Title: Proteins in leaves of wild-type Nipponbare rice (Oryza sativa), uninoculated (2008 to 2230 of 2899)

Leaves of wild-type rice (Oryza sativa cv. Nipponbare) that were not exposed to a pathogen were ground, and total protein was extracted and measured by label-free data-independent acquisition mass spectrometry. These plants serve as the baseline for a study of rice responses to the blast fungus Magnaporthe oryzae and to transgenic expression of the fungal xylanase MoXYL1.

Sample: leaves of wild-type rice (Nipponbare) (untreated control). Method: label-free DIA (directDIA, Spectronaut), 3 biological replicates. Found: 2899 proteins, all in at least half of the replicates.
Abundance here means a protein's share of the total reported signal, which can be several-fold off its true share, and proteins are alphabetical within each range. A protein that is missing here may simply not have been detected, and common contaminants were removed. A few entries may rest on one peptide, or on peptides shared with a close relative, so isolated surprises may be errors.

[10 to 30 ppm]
- 4CL2 (4-coumarate--CoA ligase 2)
- 4CLL6 (4-coumarate--CoA ligase-like 6)
- ABCG36 (ABC transporter G family member 36)
- ABCG48 (ABC transporter G family member 48)
- ADF3 (Actin-depolymerizing factor 3)
- AGO1C (Protein argonaute 1C)
- ARP2 (Actin-related protein 2)
- BGLU13 (Beta-glucosidase 13)
- BGLU26 (Beta-glucosidase 26)
- CAO (Chlorophyllide a oxygenase, chloroplastic)
- CDKA-1 (Cyclin-dependent kinase A-1)
- CESA9 (Cellulose synthase A catalytic subunit 9 [UDP-forming])
- CEST (Protein CHLOROPLAST ENHANCING STRESS TOLERANCE, chloroplastic)
- CHR719 (Probable ATP-dependent DNA helicase CHR719)
- CIN7 (Beta-fructofuranosidase, insoluble isoenzyme 7)
- CML24 (Probable calcium-binding protein CML24)
- COPT5.2 (Putative copper transporter 5.2)
- CPK5 (Calcium-dependent protein kinase 5)
- CSLE1 (Cellulose synthase-like protein E1)
- CYP71P1 (Tryptamine 5-hydroxylase)
- DAO (2-oxoglutarate-dependent dioxygenase DAO)
- DAPB2 (Probable 4-hydroxy-tetrahydrodipicolinate reductase 2, chloroplastic)
- DHN1 (Dehydrin DHN1)
- DRB1 (Double-stranded RNA-binding protein 1)
- EIN2 (Protein ETHYLENE-INSENSITIVE 2)
- ESV1 (Protein EARLY STARVATION 1, chloroplastic)
- FTSH6 (ATP-dependent zinc metalloprotease FTSH 6, chloroplastic)
- GCN5 (Histone acetyltransferase GCN5)
- GER6/GLP2 (Germin-like protein 8-7)
- GF14B (14-3-3-like protein GF14-B)
- GINT1 (Glucosamine inositolphosphorylceramide transferase 1)
- GPA1 (Guanine nucleotide-binding protein alpha-1 subunit)
- GPA3 (Protein GLUTELIN PRECURSOR ACCUMULATION 3)
- GRXS1 (Monothiol glutaredoxin-S1, mitochondrial)
- GSTU6 (Probable glutathione S-transferase GSTU6)
- HAK14 (Probable potassium transporter 14)
- HAK22 (Potassium transporter 22)
- HAK7 (Potassium transporter 7)
- HK5 (Probable histidine kinase 5)
- HRD3 (ERAD-associated E3 ubiquitin-protein ligase component HRD3)
- ILL8 (IAA-amino acid hydrolase ILR1-like 8)
- IRL8 (Plant intracellular Ras-group-related LRR protein 8)
- ISA2 (Isoamylase 2, chloroplastic)
- ITPK5 (Inositol-tetrakisphosphate 1-kinase 5)
- ITPK6 (Inositol-tetrakisphosphate 1-kinase 6)
- LFR (Armadillo repeat-containing protein LFR)
- LOC_Os03g02390 (Mitochondrial import inner membrane translocase subunit Tim17 family protein, expressed)
- LOC_Os03g02410 (GHMP kinases putative ATP-binding protein, expressed)
- LOC_Os03g02600 (Riboflavin biosynthesis protein PYRD, chloroplastic)
- LOC_Os03g03570 (non-specific serine/threonine protein kinase)
- LOC_Os03g05200 (DENN domain containing protein, expressed)
- LOC_Os03g05390 (Os03g0147400 protein)
- LOC_Os03g05900 (FAD binding domain containing protein, expressed)
- LOC_Os03g06880 (Os03g0164700 protein)
- LOC_Os03g08430 (SacIy domain containing protein, expressed)
- LOC_Os03g08440 (Small ribosomal subunit protein uS2)
- LOC_Os03g08830 (Expressed protein)
- LOC_Os03g10450 (Threonylcarbamoyl-AMP synthase)
- LOC_Os03g10640 (Calcium-transporting ATPase)
- LOC_Os03g11220 (Expressed protein)
- LOC_Os03g11460 (Expressed protein)
- LOC_Os03g11530 (Purple acid phosphatase)
- LOC_Os03g12260 (Cytochrome P450 family protein, expressed)
- LOC_Os03g13220 (Expressed protein)
- LOC_Os03g14250 (Expressed protein)
- LOC_Os03g14830 (phosphomevalonate kinase)
- LOC_Os03g15540 (HEAT repeat family protein, expressed)
- LOC_Os03g16950 (33 kDa secretory protein, putative, expressed)
- LOC_Os03g17010 (RNA and export factor-binding protein, putative, expressed)
- LOC_Os03g18310 (6-phosphofructo-2-kinase family protein, expressed)
- LOC_Os03g20750 (Mitochondrial import receptor subunit TOM40, putative, expressed)
- LOC_Os03g22900 (Chromatin-remodeling ATPase INO80)
- LOC_Os03g24450 (Expressed protein)
- LOC_Os03g24930 (non-specific serine/threonine protein kinase)
- LOC_Os03g27800 (Os03g0395300 protein)
- LOC_Os03g28960 (DNA-directed RNA polymerase subunit beta)
- LOC_Os03g29810 (ATP-dependent Clp protease proteolytic subunit)
- LOC_Os03g29980 (ACT domain-containing protein ACR)
- LOC_Os03g31010 (Expressed protein)
- LOC_Os03g45960 (Putative pathogenesis-related thaumatin-like protein)
- LOC_Os03g46390 (Os03g0666500 protein)
- LOC_Os03g46740 (ABC transporter family protein, expressed)
- LOC_Os03g48260 (Expressed protein)
- LOC_Os03g49630 (Expressed protein)
- LOC_Os03g50110 (Expressed protein)
- LOC_Os03g50300 (Protein CASP)
- LOC_Os03g51520 (Fip1 motif family protein, expressed)
- LOC_Os03g51550 (Os03g0725400 protein)
- LOC_Os03g52730 (Magnesium-dependent phosphatase-1 family protein, expressed)
- LOC_Os03g52880 (Transposon protein, putative, Mutator sub-class, expressed)
- LOC_Os03g53670 (YTH domain-containing family protein)
- LOC_Os03g54770 (Cleavage stimulation factor 50 kDa subunit)
- LOC_Os03g56300 (NADH-ubiquinone oxidoreductase 23 kDa subunit, mitochondrial, putative, expressed)
- LOC_Os03g56420 (Dehydrogenase, putative, expressed)
- LOC_Os03g57460 (Beta-Ig-H3 domain-containing protein, putative, expressed)
- LOC_Os03g58110 (non-specific serine/threonine protein kinase)
- LOC_Os03g58290 (Indole-3-glycerol phosphate lyase, chloroplast, putative, expressed)
- LOC_Os03g58970 (Expressed protein)
- LOC_Os03g61130 (Os03g0826600 protein)
- LOC_Os03g61720 (Acyltransferase family protein, expressed)
- LOC_Os03g63300 (NLI interacting factor, putative, expressed)
- LOC_Os03g64280 (Oxidoreductase, 2OG-Fe oxygenase family protein, expressed)
- LOC_Os10g03830 (Expressed protein)
- LOC_Os10g07270 (Ubiquitin carboxyl-terminal hydrolase)
- LOC_Os10g08840 (Maspardin)
- LOC_Os10g22430 (Chitin-inducible gibberellin-responsive protein 2, putative, expressed)
- LOC_Os10g30210 (Expressed protein)
- LOC_Os10g31770 (Pleckstriny domain-containing protein, putative, expressed)
- LOC_Os10g31810 (Expressed protein)
- LOC_Os10g31830 (Os10g0456600 protein)
- LOC_Os10g31900 (Splicing factor 3B subunit 4)
- LOC_Os10g33520 (Long-chain-alcohol oxidase)
- LOC_Os10g33920 (Integral membrane protein, putative, expressed)
- LOC_Os10g34590 (RING-type E3 ubiquitin transferase)
- LOC_Os10g36370 (Chaperone protein dnaJ 13, putative, expressed)
- LOC_Os10g36500 (Os10g0508700 protein)
- LOC_Os10g36530 (MutS domain V family protein, expressed)
- LOC_Os10g36690 (Methyltransferase)
- LOC_Os10g37230 (Expressed protein)
- LOC_Os10g37340 (Cys/Met metabolism PLP-dependent enzyme family protein, expressed)
- LOC_Os10g38600 (Glutathione S-transferase)
- LOC_Os10g38930 (Ornithine cyclodeaminase/mu-crystallin family protein, putative, expressed)
- LOC_Os10g39710 (Strictosidine synthase family protein, expressed)
- LOC_Os10g40050 (Os10g0548200 protein)
- LOC_Os10g41110 (Autophagocytosis associated protein, N-terminal domain containing protein)
- LOC_Os10g41170 (Probable quinone oxidoreductase)
- LOC_Os10g42110 (non-specific serine/threonine protein kinase)
- LOC_Os10g42320 (60S ribosomal export protein NMD3)
- LOC_Os10g42720 (Glycerol-3-phosphate acyltransferase, chloroplastic)
- LOC_Os11g03780 (non-reducing end alpha-L-arabinofuranosidase)
- LOC_Os11g04350 (HSR203J, putative, expressed)
- LOC_Os11g05290 (Expressed protein)
- LOC_Os11g10070 (Expressed protein)
- LOC_Os11g11070 (mRNA guanylyltransferase)
- LOC_Os11g11490 (Os11g0222000 protein)
- LOC_Os11g18880 (UBX domain, putative)
- LOC_Os11g19210 (Beta-D-xylosidase)
- LOC_Os11g29850 (ABC transporter family protein, expressed)
- LOC_Os11g29900 (Expressed protein)
- LOC_Os11g32240 (Obtusifoliol 14-alpha demethylase)
- LOC_Os11g33270 (Xyloglucan endotransglucosylase/hydrolase)
- LOC_Os11g34190 (Expressed protein)
- LOC_Os11g34370 (Patatin)
- LOC_Os11g35320 (BSD domain containing protein, expressed)
- LOC_Os11g37560 (Expressed protein)
- LOC_Os11g37759 (Leucine Rich Repeat family protein, expressed)
- LOC_Os11g39190 (NB-ARC domain containing protein, expressed)
- LOC_Os11g43970 (AAA-type ATPase family protein, putative, expressed)
- LOC_Os11g45990 (Os11g0687100 protein)
- LOC_Os12g03070 (FHA domain containing protein, expressed)
- LOC_Os12g04180 (Os12g0136200 protein)
- LOC_Os12g06220 (Harpin-induced protein 1 containing protein, expressed)
- LOC_Os12g07150 (Amidase family protein, expressed)
- LOC_Os12g07780 (Aspartic proteinase Asp1)
- LOC_Os12g08260 (3-methyl-2-oxobutanoate dehydrogenase (2-methylpropanoyl-transferring))
- LOC_Os12g09620 (Expressed protein)
- LOC_Os12g10640 (Expressed protein)
- LOC_Os12g13170 (BZIP transcription factor family protein, expressed)
- LOC_Os12g31460 (DnaJ domain containing protein, expressed)
- LOC_Os12g31640 (Os12g0500700 protein)
- LOC_Os12g36180 (Expressed protein)
- LOC_Os12g37510 (Glycosyltransferase)
- LOC_Os12g37880 (Expressed protein)
- LOC_Os12g39370 (Expressed protein)
- LOC_Os12g41590 (Os12g0609500 protein)
- LOC_Os12g42870 (Dihydrofolate synthetase/folylpolyglutamate synthetase, putative, expressed)
- LOC_Os12g43640 (non-specific serine/threonine protein kinase)
- LTP2-A (Non-specific lipid-transfer protein 2A)
- ML2 (Protein MEI2-like 2)
- MON1 (Vacuolar fusion protein MON1 homolog)
- MOR1 (Protein MOR1)
- MPK5 (Mitogen-activated protein kinase 5)
- MTP1 (Metal tolerance protein 1)
- NCBP (Eukaryotic translation initiation factor NCBP)
- OEP21 (Outer envelope pore protein 21, chloroplastic)
- OPR5 (Putative 12-oxophytodienoate reductase 5)
- Os01g0158000 (Importin subunit alpha-2)
- Os01g0367900 (Probable chromatin-remodeling complex ATPase chain)
- Os01g0618400 (DEAD-box ATP-dependent RNA helicase 25)
- Os01g0744400 (Golgin-84)
- Os01g0833700 (Coatomer subunit delta-3)
- Os01g0957000 (Probable NAD kinase 1)
- Os02g0150100 (DEAD-box ATP-dependent RNA helicase 35A)
- Os02g0224200 (Serine/threonine protein phosphatase 2A 55 kDa regulatory subunit B beta isoform)
- Os02g0512300 (RNA pseudouridine synthase 7)
- Os02g0558300 (Molybdopterin synthase sulfur carrier subunit)
- Os02g0642300 (Probable ascorbate-specific transmembrane electron transporter 1)
- Os03g0108600 (DEAD-box ATP-dependent RNA helicase 50)
- Os03g0417800 (Protein SPIRAL1-like 1)
- Os03g0816900 (SCAR-like protein 1)
- Os04g0447100 (Putative lipoxygenase 5)
- Os04g0620700 (Nucleolin 2)
- Os04g0679100 (Clathrin light chain 1)
- Os05g0108800 (Cytochrome b5)
- Os06g0128200 (LIMR family protein Os06g0128200)
- Os06g0129400 (SPX domain-containing membrane protein Os06g0129400)
- Os06g0701100 (Eukaryotic initiation factor 4A-1)
- Os09g0567700 (Protein HIRA)
- Os10g0370000 (Probable protein phosphatase 2C 71)
- Os11g0189600 (Parkeol synthase)
- Os11g0191400 (Probable NAD kinase 2, chloroplastic)
- Os12g0163300 (Deoxyhypusine hydroxylase-A)
- Os12g0278800 (Zinc finger CCCH domain-containing protein 65)
- PIN1A (Auxin efflux carrier component 1a)
- PIP1-3 (Aquaporin PIP 1-3)
- PP2A3 (Serine/threonine-protein phosphatase PP2A-3 catalytic subunit)
- PPT3 (Phosphoenolpyruvate/phosphate translocator 3, chloroplastic)
- PRMT1 (Protein arginine N-methyltransferase 1)
- PRMT5 (Protein arginine N-methyltransferase 5)
- RAB5A (Ras-related protein Rab5A)
- RPA2B (Replication protein A 32 kDa subunit B)
- SAPK1 (Serine/threonine-protein kinase SAPK1)
- SAPK10 (Serine/threonine-protein kinase SAPK10)
- SAPK4 (Serine/threonine-protein kinase SAPK4)
- SDH7 (Succinate dehydrogenase subunit 7, mitochondrial)
- SIP1-1 (Aquaporin SIP1-1)
- SPS3 (Probable sucrose-phosphate synthase 3)
- SS1 (Soluble starch synthase 1, chloroplastic/amyloplastic)
- SUMO1 (Small ubiquitin-related modifier 1)
- TUBG2 (Tubulin gamma-2 chain)
- UBC5A (Ubiquitin-conjugating enzyme E2 5A)
- URH2 (Probable uridine nucleosidase 2)
- ZHD5 (Zinc-finger homeodomain protein 5)